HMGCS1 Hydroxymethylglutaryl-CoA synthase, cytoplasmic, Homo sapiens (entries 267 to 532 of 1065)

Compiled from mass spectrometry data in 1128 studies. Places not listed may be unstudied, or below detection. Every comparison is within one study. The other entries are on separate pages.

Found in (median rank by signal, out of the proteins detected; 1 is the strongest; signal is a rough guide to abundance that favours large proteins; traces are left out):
- Huh1 cells [#1300 of 5900 (2 studies, 880 to 1700)]
- hepatocytes [#1000 of 3500 (7 studies, 880 to 1300)]
- LGG275 astrocytoma cells [#1200 of 5300 (1 study)]
- H4 cells [#1200 of 5100 (1 study)]
- Ewing sarcoma xenograft tumors (Homo sapiens with Mus musculus) [#1300 of 5600 (1 study)]
- iPSC-derived myoblasts [#1300 of 5700 (1 study)]
- 786-O cells [#740 of 1900 (2 studies, 510 to 970)]
- MUTZ-3 cells [#1100 of 4200 (1 study)]
- SiHa cells (Homo sapiens with Human papillomavirus type 16) [#1100 of 3900 (1 study)]
- NCI-H1975 cells [#1300 of 5500 (2 studies, 460 to 2100)]
- giant cell tumor of bone cells [#1400 of 7000 (1 study)]
- OPM-2 cells [#1600 of 8100 (1 study)]
- THP-1 cells [#1200 of 4800 (17 studies, middle half 900 to 1500)]
- WM239A cells [#1500 of 7200 (1 study)]
- esophagus [#1000 of 3400 (5 studies, 420 to 3000)]
- HMy2.C1R cells [#1500 of 7700 (1 study)]
- PLB-985 cells [#1300 of 5900 (1 study)]
- iPSC-derived midbrain progenitor cells [#1400 of 6700 (1 study)]
- H226 cells [#990 of 3100 (1 study)]
- bone marrow mesenchymal stem cells [#1100 of 4000 (3 studies, 330 to 2600)]
- iPSC-derived cardiac cells [#1500 of 6800 (1 study)]
- NB1 cells [#1600 of 8300 (2 studies, 1400 to 1900)]
- ML-2 cells [#1400 of 5800 (1 study)]
- teratoma [#1100 of 3400 (1 study)]
- iPSC-derived astrocytes [#1500 of 6800 (4 studies, 700 to 2200)]
- NCI-H1650 cells [#1000 of 3300 (1 study)]
- ACH-3P cells [#920 of 2600 (1 study)]
- NCH82 cells [#920 of 2600 (1 study)]
- LM2 cells [#1600 of 7400 (1 study)]
- pancreatic cancer cell lines [#1100 of 3500 (1 study)]
- ChiPS4 cells [#1100 of 3900 (1 study)]
- skeletal muscle organoids [#550 of 920 (1 study)]
- SK-HEP-1 cells [#1100 of 3600 (1 study)]
- MCF10A cells [#1200 of 4500 (10 studies, middle half 1000 to 1900)]
- prostate tumor orthograft (Homo sapiens with Mus musculus) [#1000 of 3000 (1 study)]
- prostate cancer cells [#1700 of 8400 (2 studies, 910 to 2500)]
- SW620 cells [#1500 of 6500 (5 studies, 780 to 2500)]
- stratum corneum [#1100 of 3500 (1 study)]
- Huh7 xenograft tumor (Homo sapiens with Mus musculus) [#1200 of 4400 (1 study)]
- iPSC-derived cardiomyocytes [#1400 of 6000 (7 studies, 290 to 2000)]
- CD8+ T cells [#1000 of 2900 (1 study)]
- BT40 cells [#1300 of 4600 (1 study)]
- tumor pericytes [#1400 of 5600 (1 study)]
- RPE1 cells [#1300 of 4600 (3 studies, 1000 to 3000)]
- SK-OV-3 cells [#1300 of 4400 (4 studies, 390 to 1400)]
- SK-MEL-239 cells [#1300 of 4700 (1 study)]
- U1 cells (Homo sapiens with Human immunodeficiency virus 1) [#1500 of 6400 (1 study)]
- hTERT RPE-1 cells [#1600 of 7100 (3 studies, 1500 to 3600)]
- cardiac microtissue [#1100 of 3300 (1 study)]
- esophageal epithelium [#970 of 2500 (1 study)]
- PL-21 cells [#1500 of 5700 (1 study)]
- THP-1 macrophages [#1400 of 4900 (7 studies, 280 to 2200)]
- diffuse intrinsic pontine glioma cells [#1000 of 2600 (1 study)]
- cardiac organoids [#1400 of 5200 (2 studies, 960 to 1900)]
- MKL-1 cells (Homo sapiens with Merkel cell polyomavirus) [#1200 of 3900 (1 study)]
- bone marrow stromal stem cells [#1200 of 3700 (1 study)]
- gingival fibroblasts (Homo sapiens with Human alphaherpesvirus 1) [#1400 of 5200 (1 study)]
- SW480 cells [#1700 of 7400 (6 studies, 600 to 2600)]
- MCF-7 cells [#1400 of 4600 (28 studies, middle half 970 to 2000)]
- LPS141 cells [#1600 of 6600 (1 study)]
- SaOS-2 cells [#1500 of 5400 (2 studies, 950 to 2000)]
- liver microtissues [#740 of 1300 (1 study)]
- IMR-32 cells [#1200 of 3200 (1 study)]
- ARPE-19 cells [#1700 of 6600 (2 studies, 1300 to 2100)]
- 2102Ep cells [#1200 of 3200 (1 study)]
- HCT116 cells [#1500 of 5400 (28 studies, middle half 910 to 1700)]
- bile duct [#1400 of 4600 (1 study)]
- retinal pigment epithelium [#1800 of 7100 (1 study)]
- LS180 cells [#2200 of 11000 (1 study)]
- T-ALL cells [#1800 of 7500 (1 study)]
- prefrontal cortex [#1900 of 8500 (1 study)]
- 1BR3-hTERT cells [#1800 of 7400 (1 study)]
- GP2d cells [#1700 of 6200 (1 study)]
- iPSC-derived podocytes [#1200 of 3400 (1 study)]
- metastatic pancreatic ductal adenocarcinoma tumor [#1800 of 7000 (1 study)]
- 22Rv1 cells [#1500 of 5200 (7 studies, 1100 to 2600)]
- T cells [#1300 of 3900 (6 studies, 250 to 2000)]
- exocrine pancreas [#1600 of 5800 (2 studies, 1000 to 2200)]
- brain microvascular endothelial cells [#1500 of 4900 (5 studies, 670 to 1700)]
- RPMI-8226 cells [#1700 of 6200 (2 studies, 1400 to 2000)]
- AsPC-1 cells [#1400 of 4000 (1 study)]
- dermal microvascular endothelial cells [#1800 of 6700 (2 studies, 790 to 2700)]
- A431/CCKBR cells [#1300 of 3500 (1 study)]
- Capan-2 cells [#1300 of 3700 (2 studies, 800 to 1800)]
- kidney tubular epithelial cells [#2100 of 9200 (1 study)]
- T47D cells [#1500 of 4800 (7 studies, 1000 to 2500)]
- CHP-212 cells [#960 of 1900 (1 study)]
- SU.86.86 cells [#2000 of 7900 (1 study)]
- PL45 cells [#1100 of 2500 (1 study)]
- urothelial tumor cells [#1400 of 3700 (1 study)]
- PANC-1 and stellate cell co-culture [#1000 of 2200 (1 study)]
- HFFF2 cells (Homo sapiens with Human betaherpesvirus 5) [#1800 of 6800 (1 study)]
- AML cells [#1800 of 6200 (2 studies, 820 to 2700)]
- LNCaP AI cells [#1800 of 6700 (1 study)]
- HEL cells [#1700 of 5500 (1 study)]
- tumor interstitial fluid [#1100 of 2200 (1 study)]
- NB4 cells [#1600 of 4900 (2 studies, 800 to 2400)]
- RT-112 cells [#1200 of 2600 (2 studies, 1000 to 1300)]
- jejunal enteroids [#1900 of 6700 (1 study)]
- enteroids [#1800 of 6300 (1 study)]
- patient-derived glioblastoma cells [#1500 of 4100 (1 study)]
- urothelial tumoroids [#1400 of 3800 (1 study)]
- epithelial cells [#1200 of 2900 (1 study)]
- U937 cells [#1700 of 5400 (6 studies, 800 to 1800)]
- SiHa cells [#890 of 1400 (1 study)]
- CD4+ T cells [#2000 of 7700 (3 studies, 1200 to 2400)]
- KURAMOCHI cells [#1700 of 5100 (1 study)]
- SNU-387 cells [#1900 of 6300 (2 studies, 1700 to 2100)]
- SW1463 cells [#2200 of 8600 (1 study)]
- KGN cells [#1500 of 4100 (3 studies, 1400 to 1900)]
- prostate cancer organoids [#2000 of 7100 (1 study)]
- HFFF-TERT fibroblasts (Homo sapiens with Vaccinia virus) [#2000 of 6900 (2 studies, 1300 to 2700)]
- OCI-AML2 cells [#1700 of 5200 (2 studies, 1600 to 1900)]
- MKN cells [#1100 of 2200 (1 study)]
- SK-MEL-2 cells [#1900 of 6600 (1 study)]
- SNU-423 cells [#2000 of 6600 (1 study)]
- glioblastoma cells [#1900 of 6400 (5 studies, 390 to 3700)]
- foreskin fibroblasts [#1500 of 3900 (2 studies, 1300 to 1700)]
- Hs 578T cells [#1800 of 5600 (2 studies, 900 to 2700)]
- SupT1 cells [#1200 of 2300 (1 study)]
- anus [#1200 of 2600 (1 study)]
- pancreatic ductal adenocarcinoma cells [#920 of 1400 (1 study)]
- NCI-H292 cells [#1900 of 6000 (1 study)]
- OVCAR-8 cells [#1900 of 6000 (1 study)]
- cardiac fibroblasts [#1400 of 3200 (2 studies, 1100 to 1600)]
- SH-SY5Y cells [#2100 of 7500 (11 studies, middle half 1200 to 3000)]
- EBC-1 cells [#2100 of 7100 (1 study)]
- differentiated neurons [#1400 of 3200 (1 study)]
- epidermal keratinocytes [#1100 of 2100 (2 studies, 460 to 1800)]
- SKM-1 cells [#1900 of 6000 (1 study)]
- OMM2.3 cells [#1400 of 3300 (1 study)]
- microglia [#2100 of 7200 (1 study)]
- ME-1 cells [#1900 of 5800 (1 study)]
- HepaRG cells [#1200 of 2300 (2 studies, 1100 to 1300)]
- RD cells [#2200 of 7700 (2 studies, 1600 to 2800)]
- VCaP cells [#2100 of 7100 (1 study)]
- colon mucosa [#1600 of 4200 (3 studies, 1400 to 2600)]
- colorectal tumor [#1800 of 5100 (4 studies, 1300 to 2600)]
- H1688 cells [#1200 of 2200 (1 study)]
- SIG-M5 cells [#1900 of 5800 (1 study)]
- SCC61 cells [#1500 of 3300 (1 study)]
- iPSC-derived microglia [#2100 of 6500 (3 studies, 1700 to 3600)]
- colon organoids [#1500 of 3300 (3 studies, 730 to 1500)]
- mesenchymal stem cells [#2000 of 6300 (3 studies, 1300 to 2100)]
- endothelial cells [#1700 of 4300 (1 study)]
- SK-MEL-28 cells [#2700 of 11000 (1 study)]
- UT-7 cells [#2000 of 5900 (1 study)]
- H460 cells [#2100 of 6500 (1 study)]
- monocyte-derived macrophages [#2000 of 5700 (6 studies, 1100 to 2400)]
- ascending colon [#1300 of 2300 (1 study)]
- KM12SM cells [#2200 of 6700 (1 study)]
- A2780 cells [#2300 of 7300 (3 studies, 980 to 3900)]
- H1792 cells [#1400 of 2900 (1 study)]
- A1847 cells [#1800 of 4400 (1 study)]
- HFFF-TERT fibroblasts (Homo sapiens with Human betaherpesvirus 5) [#2200 of 7000 (2 studies, 1500 to 3000)]
- coronary artery smooth muscle cells [#1600 of 3600 (2 studies, 1500 to 1700)]
- sputum [#1200 of 1900 (2 studies, 1100 to 1300)]
- Tig120 fibroblasts [#1600 of 3500 (1 study)]
- BT-20 cells [#2100 of 6000 (2 studies, 1800 to 2300)]
- OV81.2 cells [#2300 of 7200 (1 study)]
- pancreatic cancer cells [#2300 of 7000 (2 studies, 1600 to 2900)]
- HMC3 cells [#2400 of 8200 (1 study)]
- KYSE-270 cells [#2500 of 8300 (1 study)]
- PC-3 cells [#2200 of 6400 (9 studies, middle half 1900 to 2400)]
- RKO cells [#2100 of 6300 (4 studies, 1400 to 2500)]
- MDA-MB-231-LM2 cells [#2000 of 5600 (1 study)]
- fibroblasts (Homo sapiens with Human betaherpesvirus 5) [#2300 of 6900 (1 study)]
- CFPAC-1 cells [#1300 of 2300 (1 study)]
- MDA-MB-231 cells [#1900 of 5000 (22 studies, middle half 1300 to 2400)]
- NUGC cells [#1300 of 2200 (1 study)]
- kidney organoids [#1700 of 3800 (2 studies, 1300 to 2100)]
- fibroblasts (Homo sapiens with Murine respirovirus) [#2400 of 7300 (1 study)]
- tear fluid [#1500 of 3000 (3 studies, 1100 to 2000)]
- meninges [#1600 of 3100 (1 study)]
- 143B cells [#1900 of 4500 (1 study)]
- fibroblasts [#2100 of 5700 (6 studies, 870 to 2900)]
- colon goblet cells [#2300 of 6800 (1 study)]
- WM-266-4 cells [#1400 of 2500 (1 study)]
- cortical plate [#1400 of 2600 (1 study)]
- HCT-15 cells [#2200 of 5900 (2 studies, 740 to 3700)]
- KCNR cells [#2700 of 8700 (1 study)]
- BLM cells [#2500 of 7700 (1 study)]
- CHLA-266 cells [#1500 of 2700 (1 study)]
- SUIT-2.028 cells [#1200 of 1700 (1 study)]
- THP-1 cells (Homo sapiens with Mycobacterium marinum) [#1600 of 3100 (1 study)]
- head and neck squamous cell carcinoma tumor [#2800 of 9200 (1 study)]
- dermal fibroblasts [#2200 of 5800 (5 studies, 1600 to 4400)]
- renal proximal tubular epithelial cells (Homo sapiens with BK polyomavirus) [#2500 of 7500 (1 study)]
- adrenal gland [#2400 of 6900 (2 studies, 1600 to 3200)]
- cultured cancer cells [#2700 of 8300 (1 study)]
- pancreatic islets [#2200 of 5800 (2 studies, 1900 to 2500)]
- BT12 cells [#1400 of 2400 (1 study)]
- VM-Cub-1 cells [#1500 of 2400 (1 study)]
- iPSC-derived endothelial cells [#2400 of 6700 (1 study)]
- stem cell-derived cardiomyocyte aggregates [#1900 of 4000 (1 study)]
- OCI-AML3 cells [#2000 of 4300 (3 studies, 1700 to 2000)]
- aortic endothelial cells [#2300 of 6100 (2 studies, 1100 to 3600)]
- placenta barrier model [#2500 of 7000 (1 study)]
- HPAF-II cells [#1600 of 2700 (3 studies, 880 to 2400)]
- mesangial cells [#2500 of 6800 (1 study)]
- premotor cortex [#1800 of 3700 (1 study)]
- cerebral cortex [#2300 of 5500 (4 studies, 1300 to 3800)]
- colon [#2000 of 4400 (5 studies, 810 to 3400)]
- LN-18 cells [#1500 of 2300 (1 study)]
- HFF-1 cells [#2200 of 5400 (3 studies, 2000 to 3600)]
- cancer cell lines [#2600 of 6900 (2 studies, 2300 to 2800)]
- brainstem [#2000 of 4000 (1 study)]
- H1299 cells [#2700 of 7300 (3 studies, 1800 to 3200)]
- HK-2 cells [#2100 of 4600 (2 studies, 1700 to 2500)]
- HCC1937 cells [#2000 of 4100 (1 study)]
- hTERT-BJ-5ta fibroblasts [#1500 of 2300 (1 study)]
- C3A cells [#1800 of 3400 (1 study)]
- MM.1S cells [#2400 of 5900 (7 studies, 1300 to 3100)]
- liver metastasis [#2600 of 7000 (1 study)]
- OVSAHO cells [#2200 of 5000 (1 study)]
- MRC-5 cells (Homo sapiens with Simian adenovirus Y25 with Severe acute respiratory syndrome coronavirus 2) [#2400 of 5900 (1 study)]
- lung [#2700 of 7300 (4 studies, 720 to 3600)]
- mammary xenograft tumor (Homo sapiens with Mus musculus) [#2800 of 8100 (1 study)]
- articular chondrocytes [#2700 of 7200 (1 study)]
- pancreas [#2500 of 6300 (2 studies, 1900 to 3200)]
- breast [#2400 of 5900 (1 study)]
- pancreatic ductal adenocarcinoma xenograft (Homo sapiens with Mus musculus) [#1700 of 2800 (1 study)]
- D283 Med cells [#3100 of 9600 (1 study)]
- EOL-1 cells [#2500 of 5900 (1 study)]
- HUVEC [#2800 of 7500 (4 studies, 2500 to 4100)]
- NCI-H23 cells [#2500 of 6100 (2 studies, 1800 to 3200)]
- sperm [#2300 of 5000 (4 studies, 860 to 2500)]
- MDA-MB-415 cells [#2100 of 4000 (1 study)]
- hippocampus [#2200 of 4700 (2 studies, 1300 to 3100)]
- medulloblastoma [#2900 of 7700 (2 studies, 2100 to 3600)]
- U251 cells [#2400 of 5400 (3 studies, 2000 to 2600)]
- HLE-B3 cells [#2200 of 4600 (1 study)]
- LNCaP cells [#2600 of 6100 (6 studies, 950 to 3800)]
- nasal epithelium ALI culture (Homo sapiens with Severe acute respiratory syndrome coronavirus 2) [#2200 of 4300 (1 study)]
- cytotrophoblast progenitor cells [#1800 of 2900 (1 study)]
- KBM-7 cells [#2900 of 7500 (1 study)]
- oral squamous cell carcinoma [#2300 of 4600 (1 study)]
- A375R cells [#2500 of 5600 (1 study)]
- A375 cells [#2600 of 6000 (10 studies, middle half 2000 to 3200)]
- liver endothelial cells [#3100 of 8400 (1 study)]
- OCI-AML5 cells [#2600 of 5900 (1 study)]
- stem cell-derived islets [#2300 of 4700 (1 study)]
- CHME3 cells [#2100 of 3800 (1 study)]
- medulla oblongata [#1800 of 2900 (1 study)]
- AMO-1 cells [#2100 of 3900 (2 studies, 790 to 3500)]
- WPMY-1 cells [#1900 of 3100 (1 study)]
- dermal lymphatic endothelial cells [#2300 of 4600 (1 study)]
- olfactory bulb [#1900 of 3000 (2 studies)]
- renal proximal tubular epithelial cells [#3000 of 7500 (1 study)]
- MCF7-TR cells [#1900 of 3100 (1 study)]
- DAOY cells [#2600 of 5900 (2 studies, 750 to 4500)]
- skin fibroblasts [#2300 of 4500 (6 studies, 1600 to 4600)]
- SK-BR-3 cells [#2400 of 4500 (2 studies, 2000 to 2800)]
- alveolar type 2 epithelial cells [#1800 of 2600 (1 study)]
- SK-N-SH cells (Homo sapiens with Severe acute respiratory syndrome coronavirus 2) [#2400 of 4600 (1 study)]
- intracellular in epithelial cells (Pseudomonas aeruginosa with Homo sapiens) [#2300 of 4200 (1 study)]
- EA.hy926 cells [#3200 of 7900 (2 studies, 2500 to 3800)]
- substantia nigra [#2500 of 5000 (2 studies, 1900 to 3200)]
- kidney tubules [#2500 of 5000 (1 study)]
- brain endothelial cells [#3300 of 8500 (1 study)]
- peripheral blood AML blasts [#2700 of 5500 (1 study)]
- testis [#2700 of 5700 (1 study)]
- dentate gyrus [#2500 of 4900 (1 study)]
- VL-17A cells [#2900 of 6100 (1 study)]
- dorsolateral prefrontal cortex [#2000 of 2800 (1 study)]
- DKFZ-BT40 cells [#2800 of 5600 (1 study)]